**gnb5a Guanine nucleotide-binding protein subunit beta-5a, Danio rerio [A1L271]**

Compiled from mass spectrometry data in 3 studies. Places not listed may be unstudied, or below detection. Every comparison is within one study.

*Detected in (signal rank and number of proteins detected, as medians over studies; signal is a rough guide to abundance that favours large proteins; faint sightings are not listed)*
- retina — rank 210 of 1300 (1 study)
- brain — rank 360 of 800 (1 study)
- larva — rank 3400 of 6000 (1 study)